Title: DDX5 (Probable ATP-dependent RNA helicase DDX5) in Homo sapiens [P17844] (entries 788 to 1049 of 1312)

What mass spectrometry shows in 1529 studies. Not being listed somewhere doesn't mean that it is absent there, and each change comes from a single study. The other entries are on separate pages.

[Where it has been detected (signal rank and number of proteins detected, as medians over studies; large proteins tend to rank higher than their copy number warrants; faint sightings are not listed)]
liver microtissues  #740 of 1300 (1 study)
hepatocyte spheroids  #1200 of 3200 (3 studies, 790 to 1200)
heart left ventricle  #1600 of 5500 (3 studies, 1500 to 1800)
appendix  #940 of 2000 (1 study)
MCF7-TR cells  #760 of 1300 (1 study)
prostate tumor xenograft  #820 of 1500 (1 study)
premotor cortex  #1300 of 3700 (1 study)
perirhinal cortex  #1500 of 4900 (1 study)
tubulointerstitium  #770 of 1300 (1 study)
dermis  #1100 of 2500 (2 studies, 850 to 1300)
adrenal medulla  #1100 of 2400 (1 study)
blood neutrophils  #1400 of 4000 (7 studies, 530 to 1900)
skull  #1400 of 4200 (2 studies, 920 to 1900)
cytotrophoblast progenitor cells  #1200 of 2900 (1 study)
alveolar type 2 epithelial cells  #1100 of 2600 (1 study)
tumor interstitial fluid  #1000 of 2200 (1 study)
brown adipocytes  #1200 of 3100 (1 study)
thyroid  #1000 of 1900 (3 studies, 410 to 1000)
skeletal muscle  #1300 of 3200 (7 studies, 1000 to 3300)
anterior lens capsule  #1700 of 5500 (1 study)
3D bone model  #1300 of 3300 (1 study)
upper respiratory tract swabs (Homo sapiens with Severe acute respiratory syndrome coronavirus 2)  #820 of 1200 (1 study)
left atrium  #1700 of 5300 (1 study)
hepatocytes  #1400 of 3500 (7 studies, 650 to 2300)
placenta  #1100 of 2100 (2 studies)
choroid plexus organoids  #1900 of 6300 (1 study)
entorhinal cortex  #1700 of 4800 (1 study)
sensorimotor cortex  #1400 of 3200 (1 study)
ovary  #1400 of 3600 (2 studies, 890 to 2000)
middle temporal gyrus  #1400 of 3200 (1 study)
right atrium  #1800 of 5200 (2 studies, 1700 to 1900)
anus  #1200 of 2600 (1 study)
mitral valve  #1400 of 3000 (1 study)
BJ fibroblasts  #1300 of 2500 (1 study)
femoral artery  #1600 of 3600 (1 study)
olfactory mucosa  #1500 of 3300 (1 study)
left ventricle  #1900 of 5000 (3 studies, 1400 to 1900)
medulla oblongata  #1400 of 2900 (1 study)
colon submucosa/wall  #1500 of 3000 (1 study)
substantia nigra  #1900 of 5000 (2 studies, 1200 to 2700)
pancreatic cancer cell lines  #1600 of 3500 (1 study)
2-cell embryo  #2200 of 6100 (1 study)
gingival crevicular fluid (Homo sapiens with microbial community)  #1400 of 2500 (1 study)
AML blasts  #2200 of 5800 (2 studies, 530 to 3800)
CA1 region of hippocampus  #2100 of 5300 (1 study)
myocardium  #1500 of 2800 (1 study)
trigeminal ganglion  #1400 of 2300 (1 study)
subcutaneous adipose tissue  #2000 of 4800 (2 studies, 740 to 3400)
thrombus  #1400 of 2300 (1 study)
olfactory bulb  #1700 of 3000 (2 studies, 1200 to 2200)
infrarenal aorta  #1500 of 2300 (1 study)
left atrial appendage  #1500 of 2200 (1 study)
neutrophils  #1800 of 3100 (4 studies, 1200 to 2300)
meninges  #1800 of 3100 (1 study)
white matter  #2000 of 3600 (3 studies, 450 to 2400)
visceral adipose tissue  #1600 of 2500 (1 study)
hippocampus  #2100 of 4200 (3 studies, 1300 to 2200)
aortic valve  #2000 of 3800 (1 study)
interventricular septum  #2400 of 5400 (1 study)
motor cortex  #1900 of 3000 (1 study)
tear fluid  #2100 of 3200 (2 studies, 2000 to 2200)
hepatic progenitor cells  #2300 of 3400 (1 study)
brainstem  #2800 of 4000 (1 study)
soleus muscle  #3700 of 5800 (1 study)

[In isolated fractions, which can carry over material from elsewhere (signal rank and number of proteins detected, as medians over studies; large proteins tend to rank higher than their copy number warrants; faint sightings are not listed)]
PC-3 cells, extracellular vesicles  #2 of 3600 (1 study)
HEK293F cells, nucleus  #18 of 5100 (1 study)
HEK293T cells, polyG inclusions  #6 of 520 (1 study)
HAP1 cells, nucleus  #16 of 2400 (1 study)
K562 cells, lysosomal insoluble fraction  #20 of 3600 (1 study)
HEK293T cells, FUS droplets  #20 of 2400 (1 study)
BEAS-2B cells, nucleus  #27 of 3600 (1 study)
LNCaP cells, extracellular vesicles  #29 of 3800 (1 study)
Jurkat cells, nucleus  #26 of 1900 (1 study)
HEK293 cells, chromatin  #47 of 4500 (1 study)
RPE1 cells, chromatin  #54 of 4600 (1 study)
fibroblasts, nucleus  #67 of 6600 (1 study)
fibroblasts, nucleus (Homo sapiens with Murine respirovirus)  #68 of 6600 (1 study)
U2OS cells, nucleus  #40 of 2300 (2 studies, 34 to 47)
HEK293 cells, Sarkosyl-soluble fraction  #57 of 3300 (1 study)
HEK293T cells, microsomes  #84 of 6400 (1 study)
HCT116 cells, nucleus  #60 of 3100 (4 studies, 30 to 97)
HD-MB03 cells, nucleus  #50 of 2200 (1 study)
SU-DHL-5 cells, chromatin  #65 of 3400 (1 study)
rhabdomyosarcoma cells, membranes  #75 of 4500 (1 study)
RPE1 cells, DNA-protein cross-links  #54 of 2200 (1 study)
KBM-7 cells, chromatin  #66 of 3200 (1 study)
PC-3 cells, membranes  #79 of 4600 (1 study)
naive pluripotent stem cells, chromatin  #89 of 5600 (1 study)
HEK293 cells, nucleus  #43 of 1200 (1 study)
HEK293 cells, polysome fractions 9-10  #67 of 2900 (1 study)
MDA-MB-231 cells, nucleus  #86 of 4600 (1 study)
HEK293 cells, polysome fractions 11-20  #64 of 2300 (1 study)
H1299 cells, nuclear inclusions  #79 of 3300 (1 study)
U2OS cells, SDS-insoluble fraction  #44 of 1000 (1 study)
KU812 cells, RNA-binding proteome  #53 of 1400 (1 study)
SK-BR-3 cells, membranes  #71 of 2500 (1 study)
U2OS cells, chromatin  #83 of 3100 (1 study)
BLaER1 cells, chromatin  #100 of 4800 (1 study)
MOLM-13 cells, mitochondria  #70 of 2100 (1 study)
REH cells, nucleus  #58 of 1400 (1 study)
MCF7 cells, nucleus  #49 of 980 (1 study)
PNT2 cells, membranes  #86 of 3000 (1 study)
MIA PaCa-2 cells, membranes  #82 of 2300 (1 study)
IMR-90 cells, insoluble fraction  #150 of 7300 (1 study)
KG-1a cells, SMA-resistant membranes  #93 of 2700 (1 study)
Huh7 cells, nucleus  #120 of 4200 (1 study)
HEK293F cells, sucrose cushion pellet  #88 of 2000 (1 study)
kidney organoids, extracellular matrix  #120 of 3500 (1 study)
NCI-H358 cells in decellularized lung scaffold, extracellular matrix extract (Homo sapiens with Rattus norvegicus)  #110 of 3000 (1 study)
HEK293 cells, nucleoplasm  #130 of 3700 (2 studies, 55 to 200)
16HBE14o- cells, microvesicles  #130 of 3800 (1 study)
ARH-77 cells, cell surface  #110 of 2500 (1 study)
A549 cells, nucleus  #85 of 1500 (1 study)
K562 cells, NP-40-soluble fraction  #160 of 5400 (1 study)
foreskin fibroblasts, nucleus  #160 of 4500 (1 study)
cerebral cortex, sarkosyl-insoluble fraction  #100 of 1800 (1 study)
RS4;11 cells, cell surface  #130 of 2600 (1 study)
kidney organoids, cellular fraction  #160 of 4100 (1 study)
C-33 A cells, cytoplasm  #130 of 2300 (1 study)
MDS-L cells, nucleus  #130 of 2400 (1 study)
U2OS cells, microtubule-enriched residue  #150 of 2800 (1 study)
engineered vascular tissue, ECM-enriched extract (guanidine)  #250 of 7800 (1 study)
HL-60 cells, SMA-resistant membranes  #110 of 1400 (1 study)
L363 cells, cell surface  #160 of 3000 (1 study)
glioblastoma cells, mitochondria-associated membranes  #260 of 7500 (1 study)
lung fibroblasts, extracellular matrix  #90 of 850 (1 study)
NCCIT cells, membranes  #180 of 3400 (1 study)
K562 cells, lysosomes  #190 of 3700 (1 study)
EBV B lymphoblastoid cells, cell surface  #170 of 2700 (1 study)
HEK293 cells, exported nanoparticle-condensate complexes  #170 of 2500 (1 study)
HL-60 cells, nucleus  #140 of 1600 (2 studies, 47 to 230)
fetal cortex cerebroids, soluble ECM fraction  #200 of 2800 (1 study)
MEG-01 cells, secretome  #190 of 2300 (1 study)
HEK293T cells, SDS-insoluble fraction  #64 of 280 (1 study)
brain, sarkosyl-insoluble fraction  #190 of 2500 (1 study)
iPSC-derived cortical neurons, insoluble fraction  #220 of 3200 (1 study)
A549 cells, early endosomes (Homo sapiens with Influenza A virus)  #340 of 7400 (1 study)
Jurkat cells, extracellular vesicles  #220 of 3100 (2 studies, 190 to 250)
Huh7 cells, polysomes (Homo sapiens with Poliovirus)  #130 of 990 (1 study)
Huh7 cells, polysomes  #130 of 990 (1 study)
coronary artery endothelial cells, nucleus  #140 of 1200 (1 study)
brain microvessels, microvessels  #160 of 1600 (1 study)
T128 cells, cell surface  #220 of 2800 (1 study)
HCT116 cells, membranes  #230 of 3100 (2 studies, 160 to 300)
pancreatic cancer cell lines, culture medium  #270 of 4100 (1 study)
BEL-1 cells, cell surface  #200 of 2300 (1 study)
MM.1S cells, cell surface  #230 of 2900 (1 study)
Huh7 cells, polysomes (Homo sapiens with Dengue virus)  #130 of 880 (1 study)
K562 cells, extracellular vesicles  #150 of 1200 (1 study)
REH cells, cell surface  #210 of 2300 (1 study)
Huh7 cells, polysomes (Homo sapiens with Zika virus)  #140 of 960 (1 study)
HCT116 cells, nucleoli  #140 of 970 (1 study)
NGP cells, plasma membrane  #330 of 5500 (1 study)
brain microvascular endothelial cells, extracellular vesicles  #210 of 2200 (2 studies, 150 to 280)
keratinocytes, integrin adhesion complexes  #180 of 1500 (1 study)
AMO-1 cells, cell surface  #250 of 2600 (3 studies, 180 to 320)
breast cancer bone metastatic cells, Dact1 condensates  #160 of 1100 (1 study)
retina, extracellular vesicles  #180 of 1300 (1 study)
virions (Zaire ebolavirus with Homo sapiens)  #290 of 3300 (1 study)
H69AR cells, membranes  #150 of 830 (1 study)
iPSC-derived cardiac fibroblast matrix, decellularized extracellular matrix  #390 of 5700 (1 study)
HIPEC cells, extracellular vesicles (Homo sapiens with Human betaherpesvirus 5)  #250 of 2300 (1 study)
Jurkat cells, SMA-resistant membranes  #200 of 1500 (1 study)
NCI-H358 tumoroids, extracellular matrix extract  #260 of 2500 (1 study)
SH-SY5Y cells, extracellular neuromelanin-like granules  #230 of 1900 (1 study)
HEK293F cells, cytoplasm  #400 of 5700 (1 study)
primary NK cells, extracellular vesicles  #220 of 1700 (1 study)
SK-N-AS cells, plasma membrane  #360 of 4400 (1 study)
KOPN-8 cells, cell surface  #250 of 2100 (1 study)
fetal cortex cerebroids, cellular CHAPS-soluble fraction  #290 of 2700 (1 study)
lung cancer cell lines, culture medium  #360 of 4100 (1 study)
HCT116 cells, cytoplasm  #300 of 3000 (2 studies, 240 to 370)
RPE-1 cells, cell-derived extracellular matrix  #200 of 1200 (1 study)
C91/PL cells, virions (Homo sapiens with Human T-lymphotropic virus 1)  #260 of 2100 (1 study)
KE-37 cells, centrosomes  #320 of 3000 (1 study)
NLF cells, plasma membrane  #380 of 4300 (1 study)
SUP-B15 cells, cell surface  #280 of 2300 (1 study)
BV-173 cells, cell surface  #300 of 2500 (1 study)
16HBE14o- cells, microvesicles (Homo sapiens with Mycobacteroides abscessus)  #410 of 4500 (1 study)
mammary epithelial cells, ribosomes  #180 of 880 (1 study)
HCT116 cells, mitochondria  #320 of 2700 (1 study)
RPMI 8226 cells, cell surface  #340 of 2900 (2 studies, 240 to 440)
colorectal cancer cell lines, culture medium  #400 of 4100 (1 study)
U2OS cells, mitochondria  #290 of 2100 (1 study)
HEK293 cells, mitochondria  #480 of 5600 (4 studies, 340 to 570)
pancreatic cancer stem cells, culture medium  #240 of 1400 (1 study)
HEK293F cells, cytosol  #350 of 2900 (1 study)
SH-SY5Y cells, cell surface  #310 of 2300 (1 study)
SEM cells, cell surface  #320 of 2400 (1 study)
MDA-MB-231 cells, sheddome supernatant  #300 of 2100 (1 study)
MDA-MB-231 cells, extracellular vesicles  #300 of 1900 (1 study)
IMR-90 cells, soluble fraction  #580 of 7100 (1 study)
MIHA cells, extracellular vesicles  #300 of 1800 (1 study)
A549 cells, late endosomes (Homo sapiens with Influenza A virus)  #610 of 7200 (1 study)
NALM-6 cells, SMA-resistant membranes  #170 of 580 (1 study)
HEK293F cells, microsomes  #430 of 3500 (1 study)
pancreatic cancer cells, culture medium  #260 of 1300 (1 study)
KM12L4a cells, culture medium  #380 of 2700 (1 study)
engineered vascular tissue, soluble extract  #660 of 8100 (1 study)
cancer-associated fibroblasts, culture medium  #480 of 4100 (1 study)
fetal cortex cerebroids, insoluble extracellular matrix fraction  #380 of 2500 (1 study)
TOM-1 cells, cell surface  #370 of 2300 (1 study)
HEK293 cells, soluble fraction  #520 of 4300 (1 study)
HIPEC cells, extracellular vesicles  #380 of 2200 (1 study)
SK-N-BE(2)-C cells, plasma membrane  #570 of 4900 (1 study)
LAPC-4 cells, extracellular vesicles  #620 of 5600 (1 study)
kidney tubulointerstitium, extracellular matrix-enriched fraction  #330 of 1500 (1 study)
HEK293T cells, mitochondria  #450 of 2700 (1 study)
MCF-7 cells, extracellular vesicles  #430 of 2400 (2 studies, 420 to 430)
SiHa cells, cytoplasm  #410 of 2200 (1 study)
fibroblasts, organelles  #740 of 6700 (1 study)
CD4+ T cells, extracellular vesicles  #290 of 1000 (1 study)
glomerulus, extracellular matrix-enriched fraction  #300 of 1100 (1 study)
Kelly cells, plasma membrane  #550 of 3400 (1 study)
frontal cortex, sarkosyl-insoluble fraction  #440 of 2100 (1 study)
Huh7 cells, culture medium  #370 of 1400 (1 study)
T47D cells, mitochondria  #440 of 2100 (1 study)
MDA-MB-231 cells, mitochondria  #450 of 2100 (1 study)
apoptotic bodies, extracellular vesicles  #470 of 2200 (1 study)
trophectoderm stem cells, nanovesicles  #450 of 2100 (1 study)
SH-SY5Y cells, plasma membrane  #680 of 4600 (1 study)
SW480 cells, extracellular vesicles  #450 of 2000 (1 study)
HEK293T cells, culture medium  #400 of 1600 (1 study)
COLO 205 cells, extracellular vesicles  #460 of 2100 (1 study)
IMR-90 cells, lysosomes  #370 of 1300 (1 study)
NB-EBC1 cells, plasma membrane  #730 of 5000 (1 study)
HCT116 cells, extracellular vesicles  #450 of 1800 (1 study)
U937 cells, culture medium  #490 of 2100 (1 study)
HEK293T cells, extracellular vesicles  #630 of 3400 (2 studies, 220 to 1000)
Expi293F cells, extracellular vesicles  #580 of 2900 (1 study)
metastatic melanoma tissue, extracellular vesicles  #860 of 6000 (1 study)
pancreatic cancer cell lines, nucleus  #600 of 2800 (1 study)
umbilical vein endothelial cells, mitochondria (Homo sapiens with Acinetobacter baumannii)  #580 of 2600 (1 study)
myoblasts, membranes  #630 of 3000 (1 study)
umbilical vein endothelial cells, mitochondria  #620 of 2900 (1 study)
LoVo cells, extracellular vesicles  #520 of 2000 (1 study)
Huh7 cells, cytoplasm  #880 of 5700 (1 study)
BxPC-3 cells, culture medium  #600 of 2600 (1 study)
MDA-MB-231 cells, cytosol  #770 of 4200 (1 study)
BEAS-2B cells, cytoplasm  #750 of 3800 (1 study)
fibroblasts, organelles (Homo sapiens with Murine respirovirus)  #1000 of 6700 (1 study)
MCF-12F cells, mitochondria  #580 of 2100 (1 study)
HAP1 cells, mitochondria  #670 of 2700 (1 study)
AC16 cells, extracellular vesicles  #570 of 2000 (1 study)
fibroblasts, mitochondria  #630 of 2300 (1 study)
Caco-2 cells, membranes  #670 of 2600 (1 study)
HEK293 cells, cytosol  #770 of 3500 (1 study)
U2OS cells, mitochondria-enriched membranes  #820 of 3900 (1 study)
HBEC34-KT cells, culture medium  #950 of 5000 (1 study)
hippocampus, lysis buffer extract  #900 of 4300 (1 study)
foreskin fibroblasts, cytoplasm  #1100 of 5900 (1 study)
colorectal cancer organoids, culture medium  #910 of 3700 (1 study)
retina, lysis buffer extract  #1000 of 4400 (1 study)
cerebral cortex, microvessels  #1200 of 6100 (1 study)
MOLM-14 cells, extracellular vesicles  #810 of 2800 (1 study)
SHEP21N cells, membranes  #880 of 3200 (1 study)
IMR-5 cells, plasma membrane  #1000 of 4500 (1 study)
NBL-S cells, plasma membrane  #1100 of 4800 (1 study)
neuroblastoma xenograft, plasma membrane  #1100 of 4300 (1 study)
iPSC-derived motor neurons, synaptosomes  #950 of 3300 (1 study)
iPSC-derived astrocytes, extracellular vesicles (Homo sapiens with JC polyomavirus)  #1000 of 3600 (1 study)
bronchial epithelial cells, mucus  #1100 of 4000 (1 study)